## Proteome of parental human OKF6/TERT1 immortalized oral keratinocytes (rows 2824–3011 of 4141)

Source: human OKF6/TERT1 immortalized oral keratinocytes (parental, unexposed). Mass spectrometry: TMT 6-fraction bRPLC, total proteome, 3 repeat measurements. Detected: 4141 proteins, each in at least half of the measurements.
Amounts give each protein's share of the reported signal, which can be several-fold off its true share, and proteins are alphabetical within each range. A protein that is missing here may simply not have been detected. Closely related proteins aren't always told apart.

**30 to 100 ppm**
AASS, Alpha-aminoadipic semialdehyde synthase, mitochondrial
ABR, active breakpoint cluster region-related protein isoform X1
ACSS1, Acetyl-coenzyme A synthetase 2-like, mitochondrial
ADAM17, Disintegrin and metalloproteinase domain-containing protein 17
AFAP1L2, actin filament-associated protein 1-like 2 isoform X1
AFF4, AF4/FMR2 family member 4
AGPAT3, 1-acyl-sn-glycerol-3-phosphate acyltransferase gamma isoform X3
AKAP9, A-kinase anchor protein 9 isoform X1
ANKLE2, Ankyrin repeat and LEM domain-containing protein 2
ANKRD17, Ankyrin repeat domain-containing protein 17
ANXA8L1, annexin A8-like protein 1 isoform 1
ARFGEF1, Brefeldin A-inhibited guanine nucleotide-exchange protein 1
ARHGAP17, rho GTPase-activating protein 17 isoform X1
ARHGEF10, Rho guanine nucleotide exchange factor 10
ARHGEF18, rho guanine nucleotide exchange factor 18 isoform X1
ARL2, ADP-ribosylation factor-like protein 2
ASAP2, arf-GAP with SH3 domain, ANK repeat and PH domain-containing protein 2 isoform X3
ASCC2, activating signal cointegrator 1 complex subunit 2 isoform X1
ASF1A, Histone chaperone ASF1A
ATP2B4, Plasma membrane calcium-transporting ATPase 4
ATP6AP2, Renin receptor
B4GALT1, Beta-1,4-galactosyltransferase 1
BET1, BET1 homolog
BNIP1, Vesicle transport protein SEC20
CCDC9, Coiled-coil domain-containing protein 9
CFL2, Cofilin-2
CHP1, Calcineurin B homologous protein 1
CIP2A, Protein CIP2A
CISD1, CDGSH iron-sulfur domain-containing protein 1 isoform X1
CIT, citron Rho-interacting kinase isoform X1
CLPX, ATP-dependent clpX-like chaperone, mitochondrial
CNOT2, CCR4-NOT transcription complex subunit 2
COMMD10, COMM domain-containing protein 10
COMMD4, COMM domain-containing protein 4 isoform X1
CYP4F11, Cytochrome P450 4F11
DERA, Deoxyribose-phosphate aldolase
DHX16, Pre-mRNA-splicing factor ATP-dependent RNA helicase DHX16
DHX8, ATP-dependent RNA helicase DHX8
DIDO1, death-inducer obliterator 1 isoform X1
DIP2B, disco-interacting protein 2 homolog B isoform X1
EEF1D, elongation factor 1-delta isoform X1
EHBP1, EH domain-binding protein 1
EHBP1L1, EH domain-binding protein 1-like protein 1 isoform X1
EIF2AK4, eIF-2-alpha kinase GCN2
EIF2B4, Translation initiation factor eIF2B subunit delta
ERCC6L, DNA excision repair protein ERCC-6-like
ESRP1, Epithelial splicing regulatory protein 1
EXOSC2, Exosome complex component RRP4
EXOSC4, Exosome complex component RRP41
FAM169A, Soluble lamin-associated protein of 75 kDa
FAM210A, Protein FAM210A
FAM91A1, Protein FAM91A1
FIBP, Acidic fibroblast growth factor intracellular-binding protein
FMNL2, formin-like protein 2 isoform X2
FN3KRP, Ketosamine-3-kinase
FOSL1, Fos-related antigen 1
FRMD8, FERM domain-containing protein 8
GADD45GIP1, Large ribosomal subunit protein mL64
GALK1, Galactokinase
GALNT7, N-acetylgalactosaminyltransferase 7
GLRX5, Glutaredoxin-related protein 5, mitochondrial
GLYR1, putative oxidoreductase GLYR1 isoform X1
GMDS, GDP-mannose 4,6 dehydratase
GNB4, Guanine nucleotide-binding protein subunit beta-4
GNPAT, Dihydroxyacetone phosphate acyltransferase
GNPDA2, Glucosamine-6-phosphate deaminase 2
GRN, Progranulin
GTF3C1, General transcription factor 3C polypeptide 1
GTF3C4, General transcription factor 3C polypeptide 4
HARS2, probable histidine--tRNA ligase, mitochondrial isoform X1
HNRNPK, Heterogeneous nuclear ribonucleoprotein K
HNRNPR, Heterogeneous nuclear ribonucleoprotein R
HSD17B11, Estradiol 17-beta-dehydrogenase 11
HSPE1-MOB4, HSPE1-MOB4 protein
ILVBL, 2-hydroxyacyl-CoA lyase 2
IMP4, U3 small nucleolar ribonucleoprotein protein IMP4
INTS12, Integrator complex subunit 12
INTS4, Integrator complex subunit 4
KIF2C, Kinesin-like protein KIF2C
KNTC1, Kinetochore-associated protein 1
KPNA3, Importin subunit alpha-4
KRT3, Keratin, type II cytoskeletal 3
LACTB2, Endoribonuclease LACTB2
LEMD3, Inner nuclear membrane protein Man1
LOC101930123, eukaryotic elongation factor 2 kinase isoform X1
LPCAT2, Lysophosphatidylcholine acyltransferase 2
LTV1, Protein LTV1 homolog
M6PR, Cation-dependent mannose-6-phosphate receptor
MAN1B1, Endoplasmic reticulum mannosyl-oligosaccharide 1,2-alpha-mannosidase
MAP2K2, dual specificity mitogen-activated protein kinase kinase 2 isoform X1
MBNL1, muscleblind-like protein 1 isoform X1
MED18, Mediator of RNA polymerase II transcription subunit 18
MELTF, melanotransferrin isoform X1
MGME1, Mitochondrial genome maintenance exonuclease 1
MORF4L1, Mortality factor 4-like protein 1
MRPS11, Small ribosomal subunit protein uS11m
MRPS14, Small ribosomal subunit protein uS14m
MRPS18A, Large ribosomal subunit protein mL66
MTA1, metastasis-associated protein MTA1 isoform X5
MTMR1, myotubularin-related protein 1 isoform X1
MTMR6, myotubularin-related protein 6 isoform X1
MVB12A, Multivesicular body subunit 12A
MYD88, Myeloid differentiation primary response protein MyD88
NACC1, Nucleus accumbens-associated protein 1
NEK9, serine/threonine-protein kinase Nek9 isoform X1
NFS1, Cysteine desulfurase
NGDN, Neuroguidin
NHERF2, Na(+)/H(+) exchange regulatory cofactor NHE-RF2
NME7, Nucleoside diphosphate kinase homolog 7
NOC3L, Nucleolar complex protein 3 homolog
NOL9, Polynucleotide 5'-hydroxyl-kinase NOL9
NOP53, Ribosome biogenesis protein NOP53
NUDT1, Oxidized purine nucleoside triphosphate hydrolase
NUDT19, Acyl-coenzyme A diphosphatase NUDT19
OSBPL10, oxysterol-binding protein-related protein 10 isoform X1
PAF1, RNA polymerase II-associated factor 1 homolog
PDXP, Chronophin
PEA15, Astrocytic phosphoprotein PEA-15
PGM2L1, glucose 1,6-bisphosphate synthase isoform X1
PIP4K2B, phosphatidylinositol 5-phosphate 4-kinase type-2 beta isoform X1
PLEKHF2, Pleckstrin homology domain-containing family F member 2
PLP2, Proteolipid protein 2
PLS1, Plastin-1
PLXNA2, plexin-A2 isoform X1
PML, Protein PML
PPIC, Peptidyl-prolyl cis-trans isomerase C
PPP1R10, Serine/threonine-protein phosphatase 1 regulatory subunit 10
PPP6R1, Serine/threonine-protein phosphatase 6 regulatory subunit 1
PRKRA, Interferon-inducible double-stranded RNA-dependent protein kinase activator A
PRORP, Mitochondrial ribonuclease P catalytic subunit
PTPN2, tyrosine-protein phosphatase non-receptor type 2 isoform X1
PTRH2, Peptidyl-tRNA hydrolase 2, mitochondrial
QNG1, Queuosine 5'-phosphate N-glycosylase/hydrolase
RAB12, Ras-related protein Rab-12
RAB34, ras-related protein Rab-34 isoform 5
RBBP5, Retinoblastoma-binding protein 5
RBBP6, E3 ubiquitin-protein ligase RBBP6
RHOT2, mitochondrial Rho GTPase 2 isoform X1
RMDN3, regulator of microtubule dynamics protein 3 isoform 3
RPE, Ribulose-phosphate 3-epimerase
RPL36A-HNRNPH2, RPL36A-HNRNPH2 protein isoform a
RPP25L, Ribonuclease P protein subunit p25-like protein
RPP30, Ribonuclease P protein subunit p30
RPS27A, Ubiquitin-ribosomal protein eS31 fusion protein
RPTOR, Regulatory-associated protein of mTOR
RTKN, Rhotekin
RTN3, Reticulon-3
SCAF11, protein SCAF11 isoform X4
SERPINE2, glia-derived nexin isoform X1
SGTB, Small glutamine-rich tetratricopeptide repeat-containing protein beta
SLC33A1, Acetyl-coenzyme A transporter 1
SLC39A7, Zinc transporter SLC39A7
SLC7A1, high affinity cationic amino acid transporter 1 isoform X1
SNF8, Vacuolar-sorting protein SNF8
SNRPF, Small nuclear ribonucleoprotein F
SNTB2, Beta-2-syntrophin
SPC25, Kinetochore protein Spc25
SPINT1, Kunitz-type protease inhibitor 1
SREK1, Splicing regulatory glutamine/lysine-rich protein 1
SRXN1, Sulfiredoxin-1
STAG1, Cohesin subunit SA-1
STK38, Serine/threonine-protein kinase 38
STRN3, Striatin-3
STT3B, Dolichyl-diphosphooligosaccharide--protein glycosyltransferase subunit STT3B
STX18, syntaxin-18 isoform X1
SUGP2, SURP and G-patch domain-containing protein 2 isoform 2
SYNPO, synaptopodin isoform X1
TAMM41, Phosphatidate cytidylyltransferase, mitochondrial
TBC1D4, TBC1 domain family member 4
TEX2, Testis-expressed protein 2
THOC2, THO complex subunit 2 isoform X8
TMEM109, Voltage-gated monoatomic cation channel TMEM109
TNC, Tenascin
TNIP1, TNFAIP3-interacting protein 1 isoform X1
TPX2, Targeting protein for Xklp2
TSFM, Elongation factor Ts, mitochondrial
TSSC1, protein TSSC1 isoform X1
TTPAL, Alpha-tocopherol transfer protein-like
U2AF1, Splicing factor U2AF 35 kDa subunit
UBR5, E3 ubiquitin-protein ligase UBR5
UBXN7, UBX domain-containing protein 7
UTRN, utrophin isoform X1
VCPIP1, Deubiquitinating protein VCPIP1
WDR75, WD repeat-containing protein 75
YTHDC1, YTH domain-containing protein 1 isoform X1
YTHDC2, probable ATP-dependent RNA helicase YTHDC2 isoform X1
ZC3H11A, Zinc finger CCCH domain-containing protein 11A
ZFP36L2, mRNA decay activator protein ZFP36L2